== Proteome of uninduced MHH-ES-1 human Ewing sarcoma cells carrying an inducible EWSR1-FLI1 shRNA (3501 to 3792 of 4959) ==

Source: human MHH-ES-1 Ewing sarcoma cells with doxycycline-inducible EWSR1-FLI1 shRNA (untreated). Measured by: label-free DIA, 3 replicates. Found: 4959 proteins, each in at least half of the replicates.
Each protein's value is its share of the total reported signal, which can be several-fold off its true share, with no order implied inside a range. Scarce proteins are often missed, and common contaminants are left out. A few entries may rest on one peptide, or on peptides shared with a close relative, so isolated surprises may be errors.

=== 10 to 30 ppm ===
Lysophosphatidylserine lipase ABHD12 (ABHD12); Active breakpoint cluster region-related protein (ABR); 2-aminoethanethiol dioxygenase (ADO); N(4)-(beta-N-acetylglucosaminyl)-L-asparaginase (AGA); 1-acyl-sn-glycerol-3-phosphate acyltransferase epsilon (AGPAT5); Agrin (AGRN); Dolichyl pyrophosphate Man9GlcNAc2 alpha-1,3-glucosyltransferase (ALG6); Methylthioribulose-1-phosphate dehydratase (APIP); Arfaptin-2 (ARFIP2); Arginine and glutamate-rich protein 1 (ARGLU1); Armadillo repeat-containing protein 8 (ARMC8); Arsenite methyltransferase (AS3MT); Activating signal cointegrator 1 complex subunit 2 (ASCC2); Histone chaperone ASF1B (ASF1B); Autophagy protein 5 (ATG5); Autophagy-related protein 9A (ATG9A); Sarcoplasmic/endoplasmic reticulum calcium ATPase 3 (ATP2A3); Potassium-transporting ATPase alpha chain 1 (ATP4A); V-type proton ATPase subunit D (ATP6V1D); BAR/IMD domain-containing adapter protein 2 (BAIAP2); 2-oxoisovalerate dehydrogenase subunit beta, mitochondrial (BCKDHB).
Bcl-2-like protein 13 (BCL2L13); Bisphosphoglycerate mutase (BPGM); UPF0461 protein C5orf24 (C5orf24); UPF0598 protein C8orf82 (C8orf82); Calpain-5 (CAPN5); Caspase-2 (CASP2); Caspase-4 (CASP4); Coiled-coil domain-containing protein 137 (CCDC137); G2/mitotic-specific cyclin-B1 (CCNB1); Cyclin-K (CCNK); CD320 antigen (CD320); Leukocyte surface antigen CD47 (CD47); Cell division cycle protein 16 homolog (CDC16); Borealin (CDCA8); CDP-diacylglycerol--inositol 3-phosphatidyltransferase (CDIPT); Cyclin-dependent kinase 17 (CDK17); Cyclin-dependent kinase 7 (CDK7); CCAAT/enhancer-binding protein beta (CEBPB); Centrosomal protein of 97 kDa (CEP97); Chromodomain-helicase-DNA-binding protein 1-like (CHD1L); Chromodomain-helicase-DNA-binding protein 8 (CHD8).
Chondroitin sulfate synthase 2 (CHPF); Chromatin accessibility complex protein 1 (CHRAC1); Clathrin light chain B (CLTB); CCHC-type zinc finger nucleic acid binding protein (CNBP); Connector enhancer of kinase suppressor of ras 2 (CNKSR2); Cytochrome c oxidase assembly factor 3 homolog, mitochondrial (COA3); Ubiquinone biosynthesis protein COQ9, mitochondrial (COQ9); Cytochrome c oxidase subunit 7A2-like, mitochondrial (COX7A2L); Cleavage and polyadenylation specificity factor subunit 4 (CPSF4); Cyclic AMP-responsive element-binding protein 1 (CREB1); Transcriptional repressor CTCF (CTCF); RNA polymerase II subunit A C-terminal domain phosphatase (CTDP1); Catenin alpha-2 (CTNNA2); CWF19-like protein 2 (CWF19L2); CXXC motif containing zinc binding protein (CZIB); Deoxycytidine kinase (DCK); ATP-dependent RNA helicase DDX55 (DDX55); Probable ATP-dependent RNA helicase DDX60 (DDX60); Dehydrogenase/reductase SDR family member 7B (DHRS7B); Dynamin-binding protein (DNMBP); 5-hydroxymethyl-dUMP N-hydrolase (DNPH1).
Dipeptidyl peptidase 2 (DPP7); Protein C-mannosyl-transferase DPY19L3 (DPY19L3); Selenocysteine-specific elongation factor (EEFSEC); Eukaryotic translation initiation factor 4E type 2 (EIF4E2); Engulfment and cell motility protein 1 (ELMO1); Engulfment and cell motility protein 2 (ELMO2); ER membrane protein complex subunit 4 (EMC4); Endoplasmic reticulum membrane protein complex subunit 7 (EMC7); Echinoderm microtubule-associated protein-like 1 (EML1); Mammalian ependymin-related protein 1 (EPDR1); Ephrin type-A receptor 3 (EPHA3); Histone-lysine N-methyltransferase EZH2 (EZH2); Serine protease FAM111A (FAM111A); Protein FAM114A2 (FAM114A2); Glycosaminoglycan xylosylkinase (FAM20B); Protein FAM3C (FAM3C); Protein FAM76A (FAM76A); Fatty acyl-CoA reductase 1 (FAR1); FHF complex subunit HOOK interacting protein 2A (FHIP2A); Formin-binding protein 4 (FNBP4); Forkhead box protein K1 (FOXK1).
Tissue alpha-L-fucosidase (FUCA1); Glyceraldehyde-3-phosphate dehydrogenase, testis-specific (GAPDHS); Grancalcin (GCA); DNA replication complex GINS protein SLD5 (GINS4); G kinase-anchoring protein 1 (GKAP1); Geminin (GMNN); Guanine nucleotide-binding protein subunit beta-4 (GNB4); Guanine nucleotide-binding protein G(I)/G(S)/G(O) subunit gamma-12 (GNG12); Golgi phosphoprotein 3 (GOLPH3); Vesicle transport protein GOT1B (GOLT1B); Glycerol-3-phosphate acyltransferase 4 (GPAT4); Gephyrin (GPHN); Protein GPR107 (GPR107); Glutathione peroxidase 1 (GPX1); Glutathione S-transferase theta-1 (GSTT1); Transcription initiation factor IIE subunit beta (GTF2E2); General transcription factor 3C polypeptide 2 (GTF3C2); Guanylate kinase (GUK1); Hydroxyacylglutathione hydrolase, mitochondrial (HAGH); Histone deacetylase 7 (HDAC7); 3'-5' exoribonuclease HELZ2 (HELZ2).
E3 ubiquitin-protein ligase HERC2 (HERC2); High mobility group nucleosome-binding domain-containing protein 4 (HMGN4); 3-keto-steroid reductase/17-beta-hydroxysteroid dehydrogenase 7 (HSD17B7); Heat shock 70 kDa protein 13 (HSPA13); Interferon-induced transmembrane protein 3 (IFITM3); Intraflagellar transport protein 27 homolog (IFT27); Integrator complex subunit 14 (INTS14); Isochorismatase domain-containing protein 1 (ISOC1); Isochorismatase domain-containing protein 2 (ISOC2); E3 ubiquitin-protein ligase Itchy homolog (ITCH); Integral membrane protein 2A (ITM2A); E3 ubiquitin-protein ligase KCMF1 (KCMF1); Kinase D-interacting substrate of 220 kDa (KIDINS220); Kinesin-like protein KIF21A (KIF21A); Kin of IRRE-like protein 1 (KIRREL1); Dolichyl-diphosphooligosaccharide--protein glycosyltransferase subunit KCP2 (KRTCAP2); Lethal(3)malignant brain tumor-like protein 3 (L3MBTL3); Laminin subunit alpha-4 (LAMA4); Lysocardiolipin acyltransferase 1 (LCLAT1); Lipase maturation factor 2 (LMF2); Leucine-rich repeat-containing protein 57 (LRRC57).
E3 ubiquitin-protein transferase MAEA (MAEA); Mitogen-activated protein kinase 9 (MAPK9); MAP kinase-activated protein kinase 2 (MAPKAPK2); Meiosis regulator and mRNA stability factor 1 (MARF1); MAP/microtubule affinity-regulating kinase 3 (MARK3); MTOR-associated protein MEAK7 (MEAK7); GATOR2 complex protein MIOS (MIOS); DNA mismatch repair protein Mlh1 (MLH1); Matrix metalloproteinase-14 (MMP14); Myelin protein zero-like protein 1 (MPZL1); Large ribosomal subunit protein bL20m (MRPL20); Large ribosomal subunit protein bL34m (MRPL34); Large ribosomal subunit protein mL55 (MRPL55); Small ribosomal subunit protein uS14m (MRPS14); Small ribosomal subunit protein mS25 (MRPS25); Small ribosomal subunit protein bS6m (MRPS6); DNA mismatch repair protein Msh3 (MSH3); NADH-ubiquinone oxidoreductase chain 5 (MT-ND5); Mitochondrial fission process protein 1 (MTFP1); c-Myc-binding protein (MYCBP); N-alpha-acetyltransferase 20 (NAA20).
Alpha-N-acetylgalactosaminidase (NAGA); Neuron navigator 1 (NAV1); NADH dehydrogenase [ubiquinone] 1 alpha subcomplex subunit 6 (NDUFA6); NADH dehydrogenase [ubiquinone] 1 beta subcomplex subunit 3 (NDUFB3); Serine/threonine-protein kinase Nek10 (NEK10); NFATC2-interacting protein (NFATC2IP); Nuclear transcription factor Y subunit alpha (NFYA); Neuroguidin (NGDN); NHS-like protein 3 (NHSL3); Protein NipSnap homolog 3A (NIPSNAP3A); Nucleoside diphosphate kinase homolog 7 (NME7); N-myc-interactor (NMI); U3 small nucleolar RNA-associated protein NOL7 (NOL7); BOS complex subunit NOMO2 (NOMO2); NPC intracellular cholesterol transporter 2 (NPC2); Neuroplastin (NPTN); 5-cytosine rRNA methyltransferase NSUN4 (NSUN4); NudC domain-containing protein 2 (NUDCD2); Protein odr-4 homolog (ODR4); Esterase OVCA2 (OVCA2); Bifunctional 3'-phosphoadenosine 5'-phosphosulfate synthase 2 (PAPSS2).
InaD-like protein (PATJ); Pre-mRNA cleavage complex 2 protein Pcf11 (PCF11); Polycomb group RING finger protein 6 (PCGF6); Programmed cell death protein 2-like (PDCD2L); Retinal rod rhodopsin-sensitive cGMP 3',5'-cyclic phosphodiesterase subunit delta (PDE6D); Paternally-expressed gene 3 protein (PEG3); 6-phosphofructo-2-kinase/fructose-2,6-bisphosphatase 3 (PFKFB3); PHD finger-like domain-containing protein 5A (PHF5A); Pleckstrin homology-like domain family B member 2 (PHLDB2); Piwi-like protein 1 (PIWIL1); Plexin-A2 (PLXNA2); GDP-fucose protein O-fucosyltransferase 2 (POFUT2); DNA-directed RNA polymerase I subunit RPA49 (POLR1E); DNA-directed RNA polymerase I subunit RPA43 (POLR1F); Phostensin (PPP1R18); Serine/threonine-protein phosphatase 2A catalytic subunit beta isoform (PPP2CB); Serine/threonine-protein phosphatase 6 regulatory subunit 2 (PPP6R2); PRA1 family protein 2 (PRAF2); Proline-rich protein PRCC (PRCC); cAMP-dependent protein kinase type I-beta regulatory subunit (PRKAR1B); Protein arginine N-methyltransferase 8 (PRMT8).
Prostaglandin reductase 1 (PTGR1); Tyrosine-protein phosphatase non-receptor type 14 (PTPN14); Tyrosine-protein phosphatase non-receptor type 2 (PTPN2); Receptor-type tyrosine-protein phosphatase beta (PTPRB); Transcriptional regulator protein Pur-beta (PURB); Glycogen phosphorylase, liver form (PYGL); Glycogen phosphorylase, muscle form (PYGM); Queuosine 5'-phosphate N-glycosylase/hydrolase (QNG1); Sulfhydryl oxidase 2 (QSOX2); Rab11 family-interacting protein 5 (RAB11FIP5); Ras-related protein Rab-12 (RAB12); Ras-related protein Rab-23 (RAB23); Ras-related protein Rab-4A (RAB4A); Ran-binding protein 10 (RANBP10); Ras GTPase-activating protein 1 (RASA1); E3 ubiquitin-protein ligase RBX1 (RBX1); Receptor expression-enhancing protein 6 (REEP6); RNA exonuclease 4 (REXO4); MHC class II regulatory factor RFX1 (RFX1); Ribonuclease H2 subunit B (RNASEH2B); E3 ubiquitin-protein ligase RING2 (RNF2).
Small ribosomal subunit protein eS21 (RPS21); RRP15-like protein (RRP15); Probable ribosome biogenesis protein RLP24 (RSL24D1); Protein S100-A13 (S100A13); Deoxynucleoside triphosphate triphosphohydrolase SAMHD1 (SAMHD1); Myotubularin-related protein 5 (SBF1); Splicing factor, arginine/serine-rich 19 (SCAF1); SR-related and CTD-associated factor 8 (SCAF8); Scavenger receptor class B member 1 (SCARB1); Plasma serine protease inhibitor (SERPINA5); Paired amphipathic helix protein Sin3b (SIN3B); Proton-coupled zinc antiporter SLC30A1 (SLC30A1); Ribosome biogenesis protein SLX9 homolog (SLX9); Structural maintenance of chromosomes protein 6 (SMC6); Serine/threonine-protein kinase SMG1 (SMG1); Nonsense-mediated mRNA decay factor SMG9 (SMG9); Sphingomyelin phosphodiesterase 4 (SMPD4); Smoothelin (SMTN); Ankyrin repeat domain-containing protein SOWAHC (SOWAHC); Nuclear autoantigen Sp-100 (SP100); Sperm-associated antigen 5 (SPAG5).
Spermatogenesis-associated protein 16 (SPATA16); Spindlin-1 (SPIN1); S1 RNA-binding domain-containing protein 1 (SRBD1); Proto-oncogene tyrosine-protein kinase Src (SRC); Serum response factor-binding protein 1 (SRFBP1); Cohesin subunit SA-1 (STAG1); Metalloreductase STEAP2 (STEAP2); Serine/threonine-protein kinase 38 (STK38); STE20/SPS1-related proline-alanine-rich protein kinase (STK39); Synaptogyrin-2 (SYNGR2); Synaptoporin (SYNPR); Transforming acidic coiled-coil-containing protein 2 (TACC2); TBC1 domain family member 22A (TBC1D22A); TBC1 domain family member 8B (TBC1D8B); Testis-expressed protein 264 (TEX264); Transforming growth factor beta-1 proprotein (TGFB1); Trans-Golgi network integral membrane protein 2 (TGOLN2); Probable tRNA(His) guanylyltransferase (THG1L); Protein TMED8 (TMED8); Transmembrane protein 192 (TMEM192); Transmembrane protein 209 (TMEM209).
Tensin-1 (TNS1); Toll-interacting protein (TOLLIP); Tonsoku-like protein (TONSL); Thiopurine S-methyltransferase (TPMT); Trafficking protein particle complex subunit 8 (TRAPPC8); E3 ubiquitin-protein ligase TRIM21 (TRIM21); E3 ubiquitin-protein ligase TRIM23 (TRIM23); Tripartite motif-containing protein 26 (TRIM26); TRIO and F-actin-binding protein (TRIOBP); Pseudouridylate synthase TRUB1 (TRUB1); Dual specificity protein kinase TTK (TTK); Ubiquitin-ribosomal protein eL40 fusion protein (UBA52); Ubiquitin-associated protein 2 (UBAP2); Protein unc-119 homolog B (UNC119B); Ubiquitin carboxyl-terminal hydrolase 34 (USP34); Vitamin K epoxide reductase complex subunit 1 (VKORC1); Actin nucleation-promoting factor WASL (WASL); WD repeat- and FYVE domain-containing protein 4 (WDFY4); Xaa-Pro aminopeptidase 3 (XPNPEP3); Exportin-6 (XPO6); Protein YIF1B (YIF1B).
Zinc finger CCCH-type antiviral protein 1-like (ZC3HAV1L); Zinc finger CCHC domain-containing protein 17 (ZCCHC17); Zinc finger protein 609 (ZNF609).

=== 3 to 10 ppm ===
Dolichyl-phosphate beta-glucosyltransferase (ALG5); Charged multivesicular body protein 3 (CHMP3); Cytosolic iron-sulfur assembly component 2B (CIAO2B); Dihydroorotate dehydrogenase (quinone), mitochondrial (DHODH); DnaJ homolog subfamily B member 12 (DNAJB12); Polypeptide N-acetylgalactosaminyltransferase 4 (GALNT4); Ganglioside-induced differentiation-associated protein 1 (GDAP1); Protein lin-7 homolog A (LIN7A); E3 ubiquitin-protein ligase MYCBP2 (MYCBP2); Peroxisomal ATPase PEX6 (PEX6); Regulator of G-protein signaling 3 (RGS3); E3 ubiquitin-protein ligase RNF114 (RNF114); Y+L amino acid transporter 2 (SLC7A6); Mitochondrial import receptor subunit TOM7 homolog (TOMM7); Trophoblast glycoprotein (TPBG); TRAF-type zinc finger domain-containing protein 1 (TRAFD1).